Title: Newly synthesized proteins of human lung fibroblasts cultured on decellularized healthy lung scaffolds

Primary lung fibroblasts from one healthy donor were grown in medium containing heavy isotope-labelled arginine and lysine for 5 days. They were then seeded onto decellularized scaffolds from healthy donor lungs and cultured under static stretch for up to 9 days. Heavy-labelled proteins are those made by the seeded cells after labelling began, which distinguishes them from the unlabelled proteins of the original scaffold.

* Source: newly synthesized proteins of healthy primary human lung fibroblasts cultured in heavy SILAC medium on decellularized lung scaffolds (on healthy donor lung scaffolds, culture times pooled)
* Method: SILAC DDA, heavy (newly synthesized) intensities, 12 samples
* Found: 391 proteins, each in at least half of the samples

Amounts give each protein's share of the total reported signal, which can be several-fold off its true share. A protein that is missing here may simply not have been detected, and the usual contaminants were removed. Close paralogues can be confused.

rank,symbol,name,abundance (ppm),detected_in
1,ACTB,"Actin, cytoplasmic 1",71000,12/12
2,VIM,Vimentin,65000,12/12
3,ACTC1/ACTA1,"Actin, alpha cardiac muscle 1",48000,12/12
4,COL6A3,Collagen alpha-3(VI) chain,42000,12/12
5,MYH9,Myosin-9,42000,12/12
6,ACTG2,"Actin, gamma-enteric smooth muscle",38000,12/12
7,MYH11,Myosin-11,31000,12/12
8,HSPG2,Basement membrane-specific heparan sulfate proteoglycan core protein,24000,12/12
9,SLC25A6,ADP/ATP translocase 3,22000,12/12
10,SLC25A4,ADP/ATP translocase 1,22000,12/12
11,COL6A6,Collagen alpha-6(VI) chain,22000,12/12
12,SLC25A5,ADP/ATP translocase 2,22000,12/12
13,PLEC,Plectin,16000,12/12
14,TUBA1B,Tubulin alpha-1B chain,16000,12/12
15,TUBA1A,Tubulin alpha-1A chain,16000,12/12
16,MYH10,Myosin-10,15000,12/12
17,GAPDH,Glyceraldehyde-3-phosphate dehydrogenase,15000,12/12
18,TUBB4B,Tubulin beta-4B chain,15000,12/12
19,TUBB,Tubulin beta chain,15000,12/12
20,LAMA5,Laminin subunit alpha-5,15000,12/12
21,TUBA1C,Tubulin alpha-1C chain,15000,12/12
22,LAMB2,Laminin subunit beta-2,14000,12/12
23,TUBB2A,Tubulin beta-2A chain,11000,12/12
24,COL6A1,Collagen alpha-1(VI) chain,11000,12/12
25,DCN,Decorin,11000,12/12
26,TUBB4A,Tubulin beta-4A chain,10000,12/12
27,FLNA,Filamin-A,9800,12/12
28,LAMB3,Laminin subunit beta-3,8900,12/12
29,FBN1,Fibrillin-1,8600,12/12
30,LAMA3,Laminin subunit alpha-3,8300,12/12
31,DES,Desmin,8200,12/12
32,TGFBI,Transforming growth factor-beta-induced protein ig-h3,8000,12/12
33,FN1,Fibronectin,7700,12/12
34,TUBA4A,Tubulin alpha-4A chain,7500,12/12
35,EEF1A1P5/EEF1A1/EEF1A2,Putative elongation factor 1-alpha-like 3,7000,12/12
36,MYO1C,Unconventional myosin-Ic,6300,12/12
37,TUBB3,Tubulin beta-3 chain,6300,12/12
38,ANXA5,Annexin A5,6000,12/12
39,COL4A2,Collagen alpha-2(IV) chain,5900,12/12
40,LAMC1,Laminin subunit gamma-1,5800,12/12
41,TUBB8,Tubulin beta-8 chain,5200,12/12
42,TPM4,Tropomyosin alpha-4 chain,5100,12/12
43,ANXA2/ANXA2P2,Annexin A2,5100,12/12
44,PKM,Pyruvate kinase PKM,4800,12/12
45,POSTN,Periostin,4600,12/12
46,LAMC2,Laminin subunit gamma-2,4300,12/12
47,LGALS1,Galectin-1,4300,12/12
48,CBR3,Carbonyl reductase [NADPH] 3,4200,8/12
49,TPM3,Tropomyosin alpha-3 chain,3900,12/12
50,COL6A2,Collagen alpha-2(VI) chain,3900,12/12
51,COL4A1,Collagen alpha-1(IV) chain,3800,12/12
52,THBS1,Thrombospondin-1,3500,12/12
53,TUBB6,Tubulin beta-6 chain,3500,12/12
54,KRT7,"Keratin, type II cytoskeletal 7",3400,12/12
55,H4C1,Histone H4,3400,12/12
56,HSPA8,Heat shock cognate 71 kDa protein,3400,12/12
57,KRT8,"Keratin, type II cytoskeletal 8",3400,12/12
58,H2BC14/H2BC15/H2BC9/…,Histone H2B type 1-M,3400,12/12
59,H2BC21/H2BC3/H2BC17/…,Histone H2B type 2-E,3300,12/12
60,CLU,Clusterin,3300,12/12
61,AGRN,Agrin,3200,12/12
62,TGM2,Protein-glutamine gamma-glutamyltransferase 2,3100,12/12
63,MYL6,Myosin light polypeptide 6,3100,12/12
64,BGN,Biglycan,3000,12/12
65,SFTPA1/SFTPA2,Pulmonary surfactant-associated protein A1,3000,12/12
66,KRT19,"Keratin, type I cytoskeletal 19",2900,10/12
67,TPM2,Tropomyosin beta chain,2800,12/12
68,COL1A2,Collagen alpha-2(I) chain,2800,12/12
69,H2AC20/H2AC18,Histone H2A type 2-C,2700,12/12
70,TIMP3,Metalloproteinase inhibitor 3,2700,12/12
71,NID1,Nidogen-1,2600,12/12
72,MYH14,Myosin-14,2500,12/12
73,CKAP4,Cytoskeleton-associated protein 4,2400,12/12
74,HSPA5,Endoplasmic reticulum chaperone BiP,2300,12/12
75,VDAC1,Non-selective voltage-gated ion channel VDAC1,2300,12/12
76,EMILIN1,EMILIN-1,2200,12/12
77,ANXA1,Annexin A1,2100,12/12
78,LUM,Lumican,2100,12/12
79,CLTC,Clathrin heavy chain 1,2100,12/12
80,LMNA,Prelamin-A/C,2100,12/12
81,LAMA4,Laminin subunit alpha-4,2100,12/12
82,COL14A1,Collagen alpha-1(XIV) chain,2100,12/12
83,ACTN1,Alpha-actinin-1,1900,12/12
84,S100A6,Protein S100-A6,1900,12/12
85,COL4A3,Collagen alpha-3(IV) chain,1800,12/12
86,DPT,Dermatopontin,1800,12/12
87,PTGDS,Prostaglandin-H2 D-isomerase,1700,10/12
88,PPIA,Peptidyl-prolyl cis-trans isomerase A,1700,12/12
89,OGN,Mimecan,1600,12/12
90,HSP90AB1,Heat shock protein HSP 90-beta,1600,12/12
91,COL4A5,Collagen alpha-5(IV) chain,1600,12/12
92,ENO1,Alpha-enolase,1600,12/12
93,ATP5F1A,"ATP synthase F(1) complex subunit alpha, mitochondrial",1500,12/12
94,HSP90B1,Endoplasmin,1500,12/12
95,PRELP,Prolargin,1400,12/12
96,ALDOA,Fructose-bisphosphate aldolase A,1400,10/12
97,USP29,Ubiquitin carboxyl-terminal hydrolase 29,1400,8/12
98,CALR,Calreticulin,1400,12/12
99,H3C1/H3-4/H3-5,Histone H3.1,1400,12/12
100,MT2A/MT1X/MT1G/…,Metallothionein-2,1400,12/12
101,H3C15,Histone H3.2,1300,12/12
102,CD44,CD44 antigen,1200,12/12
103,HSPB1,Heat shock protein beta-1,1200,12/12
104,H3-3A,Histone H3.3,1200,12/12
105,EEF2,Elongation factor 2,1200,12/12
106,NPNT,Nephronectin,1100,12/12
107,SERPINH1,Serpin H1,1100,12/12
108,SSR4,Translocon-associated protein subunit delta,1100,11/12
109,LTBP2,Latent-transforming growth factor beta-binding protein 2,1100,11/12
110,TINAGL1,Tubulointerstitial nephritis antigen-like,1100,12/12
111,RPN1,Dolichyl-diphosphooligosaccharide--protein glycosyltransferase subunit 1,1100,12/12
112,STOM,Stomatin,1100,12/12
113,TNC,Tenascin,1100,12/12
114,ATP5F1B,"ATP synthase F(1) complex subunit beta, mitochondrial",1100,12/12
115,IMMT,MICOS complex subunit MIC60,1000,10/12
116,TUBB1,Tubulin beta-1 chain,1000,12/12
117,COL12A1,Collagen alpha-1(XII) chain,1000,12/12
118,COL4A4,Collagen alpha-4(IV) chain,1000,12/12
119,TLN1,Talin-1,1000,12/12
120,SLC4A1,Band 3 anion transport protein,920,10/12
121,ACTN4,Alpha-actinin-4,910,10/12
122,SLPI,Antileukoproteinase,900,12/12
123,DPYSL2,Dihydropyrimidinase-related protein 2,880,11/12
124,CORO1A,Coronin-1A,860,11/12
125,APCS,Serum amyloid P-component,840,12/12
126,HSP90AA1,Heat shock protein HSP 90-alpha,830,12/12
127,CCN5,CCN family member 5,820,12/12
128,TNXB,Tenascin-X,800,11/12
129,NID2,Nidogen-2,780,12/12
130,S100A11,Protein S100-A11,770,12/12
131,C3,Complement C3,760,11/12
132,VWF,von Willebrand factor,750,12/12
133,HSPA1B/HSPA1A,Heat shock 70 kDa protein 1B,750,12/12
134,TM9SF3,Transmembrane 9 superfamily member 3,740,8/12
135,CFL1,Cofilin-1,730,11/12
136,HNRNPK,Heterogeneous nuclear ribonucleoprotein K,720,9/12
137,XRCC5,X-ray repair cross-complementing protein 5,720,7/12
138,FLNC,Filamin-C,710,12/12
139,PRDX1,Peroxiredoxin-1,700,12/12
140,TAGLN2,Transgelin-2,670,12/12
141,CD55,Complement decay-accelerating factor,670,10/12
142,PGK1,Phosphoglycerate kinase 1,660,12/12
143,COL16A1,Collagen alpha-1(XVI) chain,650,11/12
144,MSN,Moesin,640,12/12
145,SLC25A3,Solute carrier family 25 member 3,640,12/12
146,GSN,Gelsolin,630,12/12
147,CD59,CD59 glycoprotein,600,12/12
148,RACK1,Small ribosomal subunit protein RACK1,600,11/12
149,RPL4,Large ribosomal subunit protein uL4,590,11/12
150,EFEMP1,EGF-containing fibulin-like extracellular matrix protein 1,580,12/12
151,ATP2A2,Sarcoplasmic/endoplasmic reticulum calcium ATPase 2,580,12/12
152,VDAC2,Non-selective voltage-gated ion channel VDAC2,580,12/12
153,MFAP2,Microfibrillar-associated protein 2,550,12/12
154,COL1A1,Collagen alpha-1(I) chain,550,12/12
155,EIF4A1,Eukaryotic initiation factor 4A-I,520,12/12
156,PDIA3,Protein disulfide-isomerase A3,520,11/12
157,LDHB,L-lactate dehydrogenase B chain,500,10/12
158,FBLN5,Fibulin-5,500,12/12
159,MYL12A/MYL12B,Myosin regulatory light chain 12A,470,12/12
160,GREM1,Gremlin-1,470,9/12
161,TPI1,Triosephosphate isomerase,460,11/12
162,TAGLN,Transgelin,450,12/12
163,ANXA6,Annexin A6,430,12/12
164,EHD2,EH domain-containing protein 2,430,12/12
165,CSRP1,Cysteine and glycine-rich protein 1,430,11/12
166,MFAP4,Microfibril-associated glycoprotein 4,430,12/12
167,RPS27A/UBA52/UBB/…,Ubiquitin-ribosomal protein eS31 fusion protein,420,12/12
168,HNRNPH1,Heterogeneous nuclear ribonucleoprotein H,410,12/12
169,MMP28,Matrix metalloproteinase-28,410,10/12
170,RPL7,Large ribosomal subunit protein uL30,410,12/12
171,GNB2,Guanine nucleotide-binding protein G(I)/G(S)/G(T) subunit beta-2,410,12/12
172,TUFM,"Elongation factor Tu, mitochondrial",410,11/12
173,PFN1,Profilin-1,410,12/12
174,PHB2,Prohibitin-2,400,12/12
175,FBN2,Fibrillin-2,400,12/12
176,EZR,Ezrin,400,12/12
177,CAV1,Caveolin-1,380,12/12
178,RPLP1,Large ribosomal subunit protein P1,360,9/12
179,ELN,Elastin,360,12/12
180,GNB1,Guanine nucleotide-binding protein G(I)/G(S)/G(T) subunit beta-1,360,11/12
181,RPN2,Dolichyl-diphosphooligosaccharide--protein glycosyltransferase subunit 2,360,12/12
182,LDHA,L-lactate dehydrogenase A chain,360,11/12
183,DDOST,Dolichyl-diphosphooligosaccharide--protein glycosyltransferase 48 kDa subunit,350,12/12
184,GNAI2,Guanine nucleotide-binding protein G(i) subunit alpha-2,340,12/12
185,PHB1,Prohibitin 1,330,12/12
186,CTSG,Cathepsin G,320,12/12
187,P4HB,Protein disulfide-isomerase,320,10/12
188,MIF,Macrophage migration inhibitory factor,320,10/12
189,DSTN,Destrin,310,11/12
190,SUN2,SUN domain-containing protein 2,280,12/12
191,VCAN,Versican core protein,280,12/12
192,COL6A5,Collagen alpha-5(VI) chain,280,10/12
193,ASPN,Asporin,280,12/12
194,COL5A2,Collagen alpha-2(V) chain,270,8/12
195,RAB6B/RAB6A/RAB39A,Ras-related protein Rab-6B,270,11/12
196,HNRNPF,Heterogeneous nuclear ribonucleoprotein F,270,10/12
197,COX4I1,"Cytochrome c oxidase subunit 4 isoform 1, mitochondrial",270,12/12
198,MVP,Major vault protein,260,12/12
199,PGAM1/PGAM4,Phosphoglycerate mutase 1,260,10/12
200,TMED10,Transmembrane emp24 domain-containing protein 10,260,12/12
201,ITGB1,Integrin beta-1,250,12/12
202,PLA2G2A,"Phospholipase A2, membrane associated",250,10/12
203,HNRNPH2,Heterogeneous nuclear ribonucleoprotein H2,250,11/12
204,DYNC1H1,Cytoplasmic dynein 1 heavy chain 1,250,11/12
205,CD9,CD9 antigen,250,9/12
206,RAN,GTP-binding nuclear protein Ran,250,12/12
207,AHNAK,Neuroblast differentiation-associated protein AHNAK,240,11/12
208,RPS3,Small ribosomal subunit protein uS3,240,11/12
209,LTBP1,Latent-transforming growth factor beta-binding protein 1,240,10/12
210,EEF1G,Elongation factor 1-gamma,240,12/12
211,CD81,CD81 antigen,240,11/12
212,RPSA,Small ribosomal subunit protein uS2,240,12/12
213,MGP,Matrix Gla protein,230,11/12
214,NME2/NME2P1,Nucleoside diphosphate kinase B,230,8/12
215,HSPD1,"60 kDa heat shock protein, mitochondrial",230,10/12
216,CANX,Calnexin,220,11/12
217,RPS2,Small ribosomal subunit protein uS5,220,10/12
218,TSPO,Translocator protein,220,12/12
219,APOE,Apolipoprotein E,210,12/12
220,TXNDC5,Thioredoxin domain-containing protein 5,210,9/12
221,TMEM43,Transmembrane protein 43,200,12/12
222,MYL9,Myosin regulatory light polypeptide 9,200,11/12
223,GANAB,Neutral alpha-glucosidase AB,200,11/12
224,NT5E,5'-nucleotidase,200,11/12
225,VWA1,von Willebrand factor A domain-containing protein 1,200,11/12
226,PDIA6,Protein disulfide-isomerase A6,200,8/12
227,HTRA1,Serine protease HTRA1,190,11/12
228,RPS8,Small ribosomal subunit protein eS8,190,8/12
229,FBLN2,Fibulin-2,190,11/12
230,RPL14,Large ribosomal subunit protein eL14,190,12/12
231,LAMB1,Laminin subunit beta-1,190,11/12
232,HNRNPM,Heterogeneous nuclear ribonucleoprotein M,180,10/12
233,SPTAN1,"Spectrin alpha chain, non-erythrocytic 1",180,10/12
234,MT-CO2,Cytochrome c oxidase subunit 2,180,10/12
235,VDAC3,Non-selective voltage-gated ion channel VDAC3,180,9/12
236,COX5A,"Cytochrome c oxidase subunit 5A, mitochondrial",180,11/12
237,C4A,Complement C4-A,170,12/12
238,RAB1A,Ras-related protein Rab-1A,170,11/12
239,NPM1,Nucleophosmin,170,7/12
240,SLC25A24,Mitochondrial adenyl nucleotide antiporter SLC25A24,170,10/12
241,SEPTIN2,Septin-2,170,7/12
242,CYB5R3,NADH-cytochrome b5 reductase 3,170,12/12
243,MFGE8,Lactadherin,170,8/12
244,RPL6,Large ribosomal subunit protein eL6,160,9/12
245,CD36,Platelet glycoprotein 4,160,8/12
246,PPIB,Peptidyl-prolyl cis-trans isomerase B,160,9/12
247,RPLP0/RPLP0P6,Large ribosomal subunit protein uL10,160,11/12
248,SBSPON,Somatomedin-B and thrombospondin type-1 domain-containing protein,160,11/12
249,PDLIM7,PDZ and LIM domain protein 7,160,8/12
250,LYZ,Lysozyme C,150,9/12
251,RPL10/RPL10L,Large ribosomal subunit protein uL16,150,10/12
252,SEPTIN7,Septin-7,150,12/12
253,NONO,Non-POU domain-containing octamer-binding protein,150,11/12
254,GREM2,Gremlin-2,140,8/12
255,ADH1B,All-trans-retinol dehydrogenase [NAD(+)] ADH1B,140,12/12
256,FBLN1,Fibulin-1,140,11/12
257,PGRMC1,Membrane-associated progesterone receptor component 1,140,10/12
258,COX5B,"Cytochrome c oxidase subunit 5B, mitochondrial",140,9/12
259,RPL15,Large ribosomal subunit protein eL15,140,9/12
260,AOC3,Amine oxidase [copper-containing] 3,140,12/12
261,PCBP1,Poly(rC)-binding protein 1,130,12/12
262,MAOA,Amine oxidase [flavin-containing] A,130,12/12
263,MYO1B,Unconventional myosin-Ib,130,10/12
264,VCL,Vinculin,130,9/12
265,RPL18,Large ribosomal subunit protein eL18,130,10/12
266,HLA-B,"HLA class I histocompatibility antigen, B alpha chain",130,8/12
267,LMAN1,Protein ERGIC-53,130,8/12
268,HNRNPA2B1,Heterogeneous nuclear ribonucleoproteins A2/B1,130,7/12
269,MAOB,Amine oxidase [flavin-containing] B,120,12/12
270,YWHAE,14-3-3 protein epsilon,120,8/12
271,YWHAZ,14-3-3 protein zeta/delta,120,7/12
272,PRDX2,Peroxiredoxin-2,120,9/12
273,ANK1,Ankyrin-1,120,6/12
274,COL21A1,Collagen alpha-1(XXI) chain,120,11/12
275,CXCL12,Stromal cell-derived factor 1,120,8/12
276,DEFA1,Neutrophil defensin 1,120,12/12
277,RPL13,Large ribosomal subunit protein eL13,120,6/12
278,HNRNPA1/HNRNPA1L2,Heterogeneous nuclear ribonucleoprotein A1,120,8/12
279,DEFA3,Neutrophil defensin 3,120,12/12
280,ATP5F1C,"ATP synthase F(1) complex subunit gamma, mitochondrial",110,10/12
281,CORO1C,Coronin-1C,110,10/12
282,STT3A,Dolichyl-diphosphooligosaccharide--protein glycosyltransferase subunit STT3A,110,11/12
283,RPL23,Large ribosomal subunit protein uL14,110,10/12
284,CALU,Calumenin,110,10/12
285,RPS11,Small ribosomal subunit protein uS17,110,7/12
286,CNN2,Calponin-2,100,9/12
287,SURF4,Surfeit locus protein 4,100,10/12
288,MMRN2,Multimerin-2,100,8/12
289,KRT18,"Keratin, type I cytoskeletal 18",100,7/12
290,RPS3A,Small ribosomal subunit protein eS1,100,6/12
291,UQCRC2,"Cytochrome b-c1 complex subunit 2, mitochondrial",100,9/12
292,PRG2,Bone marrow proteoglycan,100,7/12
293,AHCY,Adenosylhomocysteinase,98,8/12
294,IDH1,Isocitrate dehydrogenase [NADP] cytoplasmic,98,8/12
295,ARF1/ARF3,ADP-ribosylation factor 1,95,9/12
296,ILK,Scaffold protein ILK,94,10/12
297,CLIC1,Chloride intracellular channel protein 1,94,8/12
298,CHCHD3,MICOS complex subunit MIC19,94,8/12
299,HNRNPU,Heterogeneous nuclear ribonucleoprotein U,93,6/12
300,PCBP2,Poly(rC)-binding protein 2,91,11/12
301,LMNB2,Lamin-B2,91,8/12
302,RPS10,Small ribosomal subunit protein eS10,90,9/12
303,OLFML1,Olfactomedin-like protein 1,85,9/12
304,RPS4X,"Small ribosomal subunit protein eS4, X isoform",84,9/12
305,MMP23B,Matrix metalloproteinase-23,81,9/12
306,HADHB,"Trifunctional enzyme subunit beta, mitochondrial",81,8/12
307,HRG,Histidine-rich glycoprotein,78,10/12
308,RPS18,Small ribosomal subunit protein uS13,78,11/12
309,RPS7,Small ribosomal subunit protein eS7,76,8/12
310,COL18A1,Collagen alpha-1(XVIII) chain,76,10/12
311,RGN,Regucalcin,74,9/12
312,ASS1,Argininosuccinate synthase,73,12/12
313,ACO1,Cytoplasmic aconitate hydratase,73,7/12
314,FLOT1,Flotillin-1,73,10/12
315,EIF5A/EIF5A2/EIF5AL1,Eukaryotic translation initiation factor 5A-1,73,7/12
316,HNRNPC/HNRNPCL4/HNRNPCL1/…,Heterogeneous nuclear ribonucleoproteins C1/C2,70,7/12
317,ATP2A3,Sarcoplasmic/endoplasmic reticulum calcium ATPase 3,70,6/12
318,QSOX1,Sulfhydryl oxidase 1,70,7/12
319,G6PD,Glucose-6-phosphate 1-dehydrogenase,68,8/12
320,RPS24,Small ribosomal subunit protein eS24,67,8/12
321,RNASE4,Ribonuclease 4,66,9/12
322,PRDX6,Peroxiredoxin-6,65,6/12
323,ERLIN2,Erlin-2,64,9/12
324,PRSS23,Serine protease 23,62,9/12
325,VAT1,Synaptic vesicle membrane protein VAT-1 homolog,62,7/12
326,EFEMP2,EGF-containing fibulin-like extracellular matrix protein 2,61,6/12
327,MDN1,Midasin,60,6/12
328,OLFML3,Olfactomedin-like protein 3,60,7/12
329,RAP1A/RAP1B/RAP1BL,Ras-related protein Rap-1A,59,11/12
330,CXCL17,C-X-C motif chemokine 17,59,9/12
331,BANF1,Barrier-to-autointegration factor,59,8/12
332,ACTR3,Actin-related protein 3,58,9/12
333,CA4,Carbonic anhydrase 4,56,7/12
334,GSTP1,Glutathione S-transferase P,56,8/12
335,AEBP1,Adipocyte enhancer-binding protein 1,56,8/12
336,NNT,"NAD(P) transhydrogenase, mitochondrial",56,9/12
337,CAMK2D,Calcium/calmodulin-dependent protein kinase type II subunit delta,54,8/12
338,CAVIN1,Caveolae-associated protein 1,54,7/12
339,ATP1A1,Sodium/potassium-transporting ATPase subunit alpha-1,53,10/12
340,VCP,Transitional endoplasmic reticulum ATPase,53,6/12
341,HNRNPD,Heterogeneous nuclear ribonucleoprotein D0,53,9/12
342,WNT11,Protein Wnt-11,52,9/12
343,TNS1,Tensin-1,51,8/12
344,SPTBN1,"Spectrin beta chain, non-erythrocytic 1",51,8/12
345,RPS16,Small ribosomal subunit protein uS9,50,9/12
346,SEMA3B,Semaphorin-3B,49,9/12
347,TNFSF13,Tumor necrosis factor ligand superfamily member 13,48,8/12
348,SFPQ,"Splicing factor, proline- and glutamine-rich",48,9/12
349,LPP,Lipoma-preferred partner,47,7/12
350,COL8A1,Collagen alpha-1(VIII) chain,46,6/12
351,UGDH,UDP-glucose 6-dehydrogenase,46,9/12
352,COX7A2,"Cytochrome c oxidase subunit 7A2, mitochondrial",45,10/12
353,PGM1,Phosphoglucomutase-1,44,9/12
354,HLA-C/HLA-A/HLA-H,"HLA class I histocompatibility antigen, C alpha chain",42,6/12
355,NDUFB10,NADH dehydrogenase [ubiquinone] 1 beta subcomplex subunit 10,42,7/12
356,SLC25A1,"Tricarboxylate transport protein, mitochondrial",41,9/12
357,LASP1,LIM and SH3 domain protein 1,37,9/12
358,FLOT2,Flotillin-2,36,10/12
359,APRT,Adenine phosphoribosyltransferase,33,8/12
360,CPB2,Carboxypeptidase B2,33,7/12
361,UQCRC1,"Cytochrome b-c1 complex subunit 1, mitochondrial",33,6/12
362,TMED7,Transmembrane emp24 domain-containing protein 7,33,6/12
363,FMOD,Fibromodulin,32,9/12
364,RPS9,Small ribosomal subunit protein uS4,32,6/12
365,CCT6A,T-complex protein 1 subunit zeta,31,7/12
366,CCT3,T-complex protein 1 subunit gamma,31,7/12
367,EPPK1,Epiplakin,31,8/12
368,CLEC3B,Tetranectin,31,8/12
369,TMEM109,Voltage-gated monoatomic cation channel TMEM109,30,11/12
370,ESYT1,Extended synaptotagmin-1,30,9/12
371,SOSTDC1,Sclerostin domain-containing protein 1,30,6/12
372,SFXN3,Sideroflexin-3,29,10/12
373,DNASE1L3,Deoxyribonuclease gamma,28,6/12
374,SFXN1,Sideroflexin-1,25,10/12
375,NES,Nestin,25,6/12
376,WDR1,WD repeat-containing protein 1,23,6/12
377,CBR1,Carbonyl reductase [NADPH] 1,22,6/12
378,NDUFA13,NADH dehydrogenase [ubiquinone] 1 alpha subcomplex subunit 13,22,7/12
379,TMED9,Transmembrane emp24 domain-containing protein 9,21,9/12
380,SUN1,SUN domain-containing protein 1,19,10/12
381,COL3A1,Collagen alpha-1(III) chain,19,8/12
382,RPL18A,Large ribosomal subunit protein eL20,18,6/12
383,STT3B,Dolichyl-diphosphooligosaccharide--protein glycosyltransferase subunit STT3B,16,6/12
384,SRPX,Sushi repeat-containing protein SRPX,14,6/12
385,TAPBP,Tapasin,11,9/12
386,COL5A1,Collagen alpha-1(V) chain,9.5,6/12
387,F13A1,Coagulation factor XIII A chain,9,6/12
388,VASP,Vasodilator-stimulated phosphoprotein,8.7,6/12
389,PRG4,Proteoglycan 4,8,7/12
390,WNT2B,Protein Wnt-2b,7.3,7/12
391,CRYAB,Alpha-crystallin B chain,7.2,6/12

Cytoskeletal proteins such as actins, vimentin, non-muscle myosin-9 and tubulins dominate, alongside mitochondrial ADP/ATP translocases and GAPDH. Smooth-muscle-type actin, myosin-11 and desmin rank above typical fibroblast matrix markers, which suggests the primary culture contains smooth-muscle-like cells, although actin and myosin isoforms share many peptides. The cells also made matrix and basement membrane components, including collagen VI, perlecan, laminin alpha-5, beta-2, alpha-3 and beta-3, fibrillin-1 and decorin. The 12 samples come from scaffolds of only 4 donors, sampled at several culture times, all seeded with fibroblasts from a single donor.